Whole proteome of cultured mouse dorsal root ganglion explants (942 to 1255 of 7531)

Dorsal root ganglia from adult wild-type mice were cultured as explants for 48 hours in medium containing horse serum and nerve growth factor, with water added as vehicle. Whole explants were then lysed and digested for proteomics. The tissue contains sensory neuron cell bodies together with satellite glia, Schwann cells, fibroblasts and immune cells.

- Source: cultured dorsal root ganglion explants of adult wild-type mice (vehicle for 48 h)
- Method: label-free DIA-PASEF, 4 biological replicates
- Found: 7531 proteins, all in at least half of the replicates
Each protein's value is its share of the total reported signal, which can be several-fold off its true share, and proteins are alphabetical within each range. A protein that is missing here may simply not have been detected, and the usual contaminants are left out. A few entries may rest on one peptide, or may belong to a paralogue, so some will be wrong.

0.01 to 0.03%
- Abat (4-aminobutyrate aminotransferase, mitochondrial)
- Abhd10 (Palmitoyl-protein thioesterase ABHD10, mitochondrial)
- Acaa1a (3-ketoacyl-CoA thiolase A, peroxisomal)
- Acads (Short-chain specific acyl-CoA dehydrogenase, mitochondrial)
- Acsbg1 (Long-chain-fatty-acid--CoA ligase ACSBG1)
- Actr1b (Beta-centractin)
- Acyp2 (Acylphosphatase-2)
- Adam10 (Disintegrin and metalloproteinase domain-containing protein 10)
- Ahsa1 (Activator of 90 kDa heat shock protein ATPase homolog 1)
- Akr1b7 (Aldo-keto reductase family 1 member B7)
- Akt3 (RAC-gamma serine/threonine-protein kinase)
- Aldh4a1 (Delta-1-pyrroline-5-carboxylate dehydrogenase, mitochondrial)
- Aldh7a1 (Alpha-aminoadipic semialdehyde dehydrogenase)
- Anp32b (Acidic leucine-rich nuclear phosphoprotein 32 family member B)
- Anxa1 (Annexin A1)
- Ap1g1 (AP-1 complex subunit gamma-1)
- Apmap (Adipocyte plasma membrane-associated protein)
- Apoe (Apolipoprotein E)
- Aprt (Adenine phosphoribosyltransferase)
- Arhgap1 (Rho GTPase-activating protein 1)
- Arhgap39 (Rho GTPase-activating protein 39)
- Arl6ip1 (ADP-ribosylation factor-like protein 6-interacting protein 1)
- Arl8a (ADP-ribosylation factor-like protein 8A)
- Arl8b (ADP-ribosylation factor-like protein 8B)
- Arpc2 (Actin-related protein 2/3 complex subunit 2)
- Asrgl1 (Isoaspartyl peptidase/L-asparaginase)
- Atl1 (Atlastin-1)
- Atp2b1 (Plasma membrane calcium-transporting ATPase 1)
- Atp6v1c1 (V-type proton ATPase subunit C 1)
- Baz2a (Bromodomain adjacent to zinc finger domain protein 2A)
- Bcat2 (Branched-chain-amino-acid aminotransferase, mitochondrial)
- Bend5 (BEN domain-containing protein 5)
- Bri3bp (BRI3-binding protein)
- Btf3l4 (Transcription factor BTF3 homolog 4)
- Calca
- Capn1 (Calpain-1 catalytic subunit)
- Capza2 (F-actin-capping protein subunit alpha-2)
- Cast (Calpastatin)
- Ccdc47 (PAT complex subunit CCDC47)
- Cd151 (CD151 antigen)
- Cd200 (OX-2 membrane glycoprotein)
- Cd34 (Hematopoietic progenitor cell antigen CD34)
- Cep170 (Centrosomal protein of 170 kDa)
- Clptm1 (Putative lipid scramblase CLPTM1)
- Clu (Clusterin)
- Cmas (N-acylneuraminate cytidylyltransferase)
- Cnpy2 (Protein canopy homolog 2)
- Col14a1 (Collagen alpha-1(XIV) chain)
- Col5a1 (Collagen alpha-1(V) chain)
- Copb1 (Coatomer subunit beta)
- Cops4 (COP9 signalosome complex subunit 4)
- Cpt1a (Carnitine O-palmitoyltransferase 1, liver isoform)
- Cpt2 (Carnitine O-palmitoyltransferase 2, mitochondrial)
- Cr1l (Complement component receptor 1-like protein)
- Csde1 (Cold shock domain-containing protein E1)
- Csnk2b (Casein kinase II subunit beta)
- Ctbp1 (C-terminal-binding protein 1)
- Ctnna1 (Catenin alpha-1)
- Ctnnal1 (Alpha-catulin)
- Ctnnd1 (Catenin delta-1)
- Cyb5a (Cytochrome b5)
- Cyb5r1 (NADH-cytochrome b5 reductase 1)
- Dad1 (Dolichyl-diphosphooligosaccharide--protein glycosyltransferase subunit DAD1)
- Dazap1 (DAZ-associated protein 1)
- Dbn1 (Drebrin)
- Dctn1 (Dynactin subunit 1)
- Ddt (D-dopachrome decarboxylase)
- Ddx39a (ATP-dependent RNA helicase DDX39A)
- Ddx39b (Spliceosome RNA helicase Ddx39b)
- Ddx47 (Probable ATP-dependent RNA helicase DDX47)
- Degs1 (Sphingolipid delta(4)-desaturase DES1)
- Dnaja2 (DnaJ homolog subfamily A member 2)
- Dnajc17 (DnaJ homolog subfamily C member 17)
- Dnajc5 (DnaJ homolog subfamily C member 5)
- Dnm3 (Dynamin-3)
- Dnpep (Aspartyl aminopeptidase)
- Dpp3 (Dipeptidyl peptidase 3)
- Drp2 (Dystrophin-related protein 2)
- Dusp15 (Dual specificity protein phosphatase 15)
- Dync1i1 (Cytoplasmic dynein 1 intermediate chain 1)
- Eci1 (Enoyl-CoA delta isomerase 1, mitochondrial)
- Eci2 (Enoyl-CoA delta isomerase 2)
- Efhd2 (EF-hand domain-containing protein D2)
- Eftud2 (116 kDa U5 small nuclear ribonucleoprotein component)
- Ehd1 (EH domain-containing protein 1)
- Ehhadh (Peroxisomal bifunctional enzyme)
- Eif2b1 (Translation initiation factor eIF2B subunit alpha)
- Eif2s2 (Eukaryotic translation initiation factor 2 subunit 2)
- Eif2s3x (Eukaryotic translation initiation factor 2 subunit 3, X-linked)
- Eif3d (Eukaryotic translation initiation factor 3 subunit D)
- Eif3f (Eukaryotic translation initiation factor 3 subunit F)
- Eif3i (Eukaryotic translation initiation factor 3 subunit I)
- Eif3j1 (Eukaryotic translation initiation factor 3 subunit J-A)
- Eif3l (Eukaryotic translation initiation factor 3 subunit L)
- Eif4b (Eukaryotic translation initiation factor 4B)
- Eif6 (Eukaryotic translation initiation factor 6)
- Elavl1 (ELAV-like protein 1)
- Elavl4 (ELAV-like protein 4)
- Eloc (Elongin-C)
- Emc1 (ER membrane protein complex subunit 1)
- Emc2 (ER membrane protein complex subunit 2)
- Eml1 (Echinoderm microtubule-associated protein-like 1)
- Ergic1 (Endoplasmic reticulum-Golgi intermediate compartment protein 1)
- Fads1 (Acyl-CoA (8-3)-desaturase)
- Farp2 (FERM, ARHGEF and pleckstrin domain-containing protein 2)
- Farsa (Phenylalanine--tRNA ligase alpha subunit)
- Fbl (rRNA 2'-O-methyltransferase fibrillarin)
- Fbln5 (Fibulin-5)
- Fbn1 (Fibrillin-1)
- Fech (Ferrochelatase, mitochondrial)
- Fkbp8 (Peptidyl-prolyl cis-trans isomerase FKBP8)
- Flnc (Filamin-C)
- G3bp1 (Ras GTPase-activating protein-binding protein 1)
- G6pdx (Glucose-6-phosphate 1-dehydrogenase X)
- Gaa (Lysosomal alpha-glucosidase)
- Gclm (Glutamate--cysteine ligase regulatory subunit)
- Gda (Guanine deaminase)
- Get3 (ATPase GET3)
- Glod4 (Glyoxalase domain-containing protein 4)
- Gna11 (Guanine nucleotide-binding protein subunit alpha-11)
- Gnai1 (Guanine nucleotide-binding protein G(i) subunit alpha-1)
- Gorasp2 (Golgi reassembly-stacking protein 2)
- Gpx1 (Glutathione peroxidase 1)
- Grb14 (Growth factor receptor-bound protein 14)
- Grb2 (Growth factor receptor-bound protein 2)
- Gsr (Glutathione reductase, mitochondrial)
- Hdlbp (Vigilin)
- Hibch (3-hydroxyisobutyryl-CoA hydrolase, mitochondrial)
- Hnrnpll (Heterogeneous nuclear ribonucleoprotein L-like)
- Hnrnpul1 (Heterogeneous nuclear ribonucleoprotein U-like protein 1)
- Hnrnpul2 (Heterogeneous nuclear ribonucleoprotein U-like protein 2)
- Hsd17b4 (Peroxisomal multifunctional enzyme type 2)
- Hsdl2 (Hydroxysteroid dehydrogenase-like protein 2)
- Hspb8 (Heat shock protein beta-8)
- Huwe1 (E3 ubiquitin-protein ligase HUWE1)
- Ilk (Scaffold protein ILK)
- Impdh2 (Inosine-5'-monophosphate dehydrogenase 2)
- Ipo5 (Importin-5)
- Irgq (Immunity-related GTPase family Q protein)
- Irs2 (Insulin receptor substrate 2)
- Ivd (Isovaleryl-CoA dehydrogenase, mitochondrial)
- Kars1 (Lysine--tRNA ligase)
- Kcnab2 (Voltage-gated potassium channel subunit beta-2)
- Khsrp (Far upstream element-binding protein 2)
- Kif1a (Kinesin-like protein KIF1A)
- Ktn1 (Kinectin)
- L2hgdh (L-2-hydroxyglutarate dehydrogenase, mitochondrial)
- Lama5 (Laminin subunit alpha-5)
- Lap3 (Cytosol aminopeptidase)
- Lasp1 (LIM and SH3 domain protein 1)
- Lcp1 (Plastin-2)
- Letm1 (Mitochondrial proton/calcium exchanger protein)
- Lias (Lipoyl synthase, mitochondrial)
- Lima1 (LIM domain and actin-binding protein 1)
- Limch1 (LIM and calponin homology domains-containing protein 1)
- Lipt2 (Octanoyl-[acyl-carrier-protein]:protein N-octanoyltransferase LIPT2, mitochondrial)
- Lman2 (Vesicular integral-membrane protein VIP36)
- Lnpep (Leucyl-cystinyl aminopeptidase)
- Lta4h (Leukotriene A-4 hydrolase)
- Magt1 (Dolichyl-diphosphooligosaccharide--protein glycosyltransferase subunit MAGT1)
- Map7d1 (MAP7 domain-containing protein 1)
- Mapre2 (Microtubule-associated protein RP/EB family member 2)
- Mars1 (Methionine--tRNA ligase, cytoplasmic)
- Matr3 (Matrin-3)
- Mcam (Cell surface glycoprotein MUC18)
- Me2 (NAD-dependent malic enzyme, mitochondrial)
- Mecp2 (Methyl-CpG-binding protein 2)
- Mme (Neprilysin)
- Mogs (Mannosyl-oligosaccharide glucosidase)
- Mrps30 (Large ribosomal subunit protein mL65)
- Mtarc2 (Mitochondrial amidoxime reducing component 2)
- Mtdh (Protein LYRIC)
- Mthfd1l (Monofunctional C1-tetrahydrofolate synthase, mitochondrial)
- Mvd (Diphosphomevalonate decarboxylase)
- Myo15a (Unconventional myosin-XV)
- Myo9b (Unconventional myosin-IXb)
- Naa25 (N-alpha-acetyltransferase 25, NatB auxiliary subunit)
- Nacad (NAC-alpha domain-containing protein 1)
- Nae1 (NEDD8-activating enzyme E1 regulatory subunit)
- Nap1l1 (Nucleosome assembly protein 1-like 1)
- Nap1l4 (Nucleosome assembly protein 1-like 4)
- Napg (Gamma-soluble NSF attachment protein)
- Naxe (NAD(P)H-hydrate epimerase)
- Ncdn (Neurochondrin)
- Nceh1 (Neutral cholesterol ester hydrolase 1)
- Ndrg2 (Protein NDRG2)
- Ndrg4 (Protein NDRG4)
- Ndufa5 (NADH dehydrogenase [ubiquinone] 1 alpha subcomplex subunit 5)
- Ndufa6 (NADH dehydrogenase [ubiquinone] 1 alpha subcomplex subunit 6)
- Ndufaf2 (NADH dehydrogenase [ubiquinone] 1 alpha subcomplex assembly factor 2)
- Ndufb2 (NADH dehydrogenase [ubiquinone] 1 beta subcomplex subunit 2, mitochondrial)
- Ndufb5 (NADH dehydrogenase [ubiquinone] 1 beta subcomplex subunit 5, mitochondrial)
- Ndufb9 (NADH dehydrogenase [ubiquinone] 1 beta subcomplex subunit 9)
- Necap1 (Adaptin ear-binding coat-associated protein 1)
- Ngfr (Tumor necrosis factor receptor superfamily member 16)
- Nmt1 (Glycylpeptide N-tetradecanoyltransferase 1)
- Nol3 (Nucleolar protein 3)
- Npepps (Puromycin-sensitive aminopeptidase)
- Nudc (Nuclear migration protein nudC)
- Nudt3 (Diphosphoinositol polyphosphate phosphohydrolase 1)
- Nup98 (Nuclear pore complex protein Nup98-Nup96)
- Paics (Bifunctional phosphoribosylaminoimidazole carboxylase/phosphoribosylaminoimidazole succinocarboxamide synthetase)
- Pals2 (Protein PALS2)
- Pcbp1 (Poly(rC)-binding protein 1)
- Pcsk1n (ProSAAS)
- Pcyox1l (Prenylcysteine oxidase 1-like)
- Pdap1 (28 kDa heat- and acid-stable phosphoprotein)
- Pdcd6 (Programmed cell death protein 6)
- Pdcd6ip (Programmed cell death 6-interacting protein)
- Pdlim1 (PDZ and LIM domain protein 1)
- Pfkfb2 (6-phosphofructo-2-kinase/fructose-2,6-bisphosphatase 2)
- Pfkm (ATP-dependent 6-phosphofructokinase, muscle type)
- Pgm2l1 (Glucose 1,6-bisphosphate synthase)
- Pgrmc1 (Membrane-associated progesterone receptor component 1)
- Phf24 (PHD finger protein 24)
- Pmp2 (Myelin P2 protein)
- Pnpt1 (Polyribonucleotide nucleotidyltransferase 1, mitochondrial)
- Pomgnt2 (Protein O-linked-mannose beta-1,4-N-acetylglucosaminyltransferase 2)
- Por (NADPH--cytochrome P450 reductase)
- Ppp1ca (Serine/threonine-protein phosphatase PP1-alpha catalytic subunit)
- Ppp1r2 (Protein phosphatase inhibitor 2)
- Prep (Prolyl endopeptidase)
- Prkcb (Protein kinase C beta type)
- Prss56 (Serine protease 56)
- Psma3 (Proteasome subunit alpha type-3)
- Psmb5 (Proteasome subunit beta type-5)
- Psmc4 (26S proteasome regulatory subunit 6B)
- Psmd12 (26S proteasome non-ATPase regulatory subunit 12)
- Psmd13 (26S proteasome non-ATPase regulatory subunit 13)
- Psmd14 (26S proteasome non-ATPase regulatory subunit 14)
- Psmd4 (26S proteasome non-ATPase regulatory subunit 4)
- Psmd6 (26S proteasome non-ATPase regulatory subunit 6)
- Ptbp1 (Polypyrimidine tract-binding protein 1)
- Qars1 (Glutamine--tRNA ligase)
- Rab11b (Ras-related protein Rab-11B)
- Rab5b (Ras-related protein Rab-5B)
- Rab6b (Ras-related protein Rab-6B)
- Rad23b (UV excision repair protein RAD23 homolog B)
- Rangap1 (Ran GTPase-activating protein 1)
- Rbm3 (RNA-binding protein 3)
- Reep1 (Receptor expression-enhancing protein 1)
- Rgs7 (Regulator of G-protein signaling 7)
- Rnf13 (E3 ubiquitin-protein ligase RNF13)
- Rpl36a (Large ribosomal subunit protein eL42)
- Rpl38 (Large ribosomal subunit protein eL38)
- Rps15 (Small ribosomal subunit protein uS19)
- Rps27l (Small ribosomal subunit protein eS27-like)
- Rsu1 (Ras suppressor protein 1)
- Rtcb (RNA-splicing ligase RtcB homolog)
- RTRAF (RNA transcription, translation and transport factor protein)
- Ruvbl2 (RuvB-like 2)
- S100a13 (Protein S100-A13)
- Sacm1l (Phosphatidylinositol-3-phosphatase SAC1)
- Samm50 (Sorting and assembly machinery component 50 homolog)
- Sarnp (SAP domain-containing ribonucleoprotein)
- Scarb2 (Lysosome membrane protein 2)
- Scg2 (Secretogranin-2)
- Scp2 (Sterol carrier protein 2)
- Scrn1 (Secernin-1)
- Sec23a (Protein transport protein Sec23A)
- Sec61b (Protein transport protein Sec61 subunit beta)
- Sfxn1 (Sideroflexin-1)
- Sh3pxd2a (SH3 and PX domain-containing protein 2A)
- Shmt2 (Serine hydroxymethyltransferase, mitochondrial)
- Sigmar1 (Sigma non-opioid intracellular receptor 1)
- Slc12a2 (Solute carrier family 12 member 2)
- Slc25a20 (Mitochondrial carnitine/acylcarnitine carrier protein)
- Slc44a1 (Choline transporter-like protein 1)
- Slc9a3r1
- Snca (Alpha-synuclein)
- Sncb (Beta-synuclein)
- Snx2 (Sorting nexin-2)
- Sorl1 (Sortilin-related receptor)
- Spr (Sepiapterin reductase)
- Sptb (Spectrin beta chain, erythrocytic)
- Ssr3 (Translocon-associated protein subunit gamma)
- Strap (Serine-threonine kinase receptor-associated protein)
- Stt3a (Dolichyl-diphosphooligosaccharide--protein glycosyltransferase subunit STT3A)
- Stt3b (Dolichyl-diphosphooligosaccharide--protein glycosyltransferase subunit STT3B)
- Stx12 (Syntaxin-12)
- Stx2 (Syntaxin-2)
- Stx7 (Syntaxin-7)
- Sugt1 (Protein SGT1 homolog)
- Syngr1 (Synaptogyrin-1)
- Tagln3 (Transgelin-3)
- Tango2 (Transport and Golgi organization 2 homolog)
- Tars1 (Threonine--tRNA ligase 1, cytoplasmic)
- Thop1 (Thimet oligopeptidase)
- Tmem109 (Voltage-gated monoatomic cation channel TMEM109)
- Tmem33 (Transmembrane protein 33)
- Tmem63c (Osmosensitive cation channel TMEM63C)
- Tmem65 (Transmembrane protein 65)
- Tmx1 (Thioredoxin-related transmembrane protein 1)
- Tmx2 (Thioredoxin-related transmembrane protein 2)
- Tollip (Toll-interacting protein)
- Tom1l2 (TOM1-like protein 2)
- Tomm40 (Mitochondrial import receptor subunit TOM40 homolog)
- Tor1aip2
- Tpd52 (Tumor protein D52)
- Tpp2 (Tripeptidyl-peptidase 2)
- Tsn (Translin)
- Twf1 (Twinfilin-1)
- Txndc17 (Thioredoxin domain-containing protein 17)
- Txndc5 (Thioredoxin domain-containing protein 5)
- Txnl1 (Thioredoxin-like protein 1)
- Ube2d3 (Ubiquitin-conjugating enzyme E2 D3)
- Ube2l3 (Ubiquitin-conjugating enzyme E2 L3)
- Ube2m (NEDD8-conjugating enzyme Ubc12)
- Ugt1a6 (UDP-glucuronosyltransferase 1A6)
- Uqcr10 (Cytochrome b-c1 complex subunit 9)
- Vps26a (Vacuolar protein sorting-associated protein 26A)
- Vps37a (Vacuolar protein sorting-associated protein 37A)
- Vti1b (Vesicle transport through interaction with t-SNAREs homolog 1B)
- Wbp2 (WW domain-binding protein 2)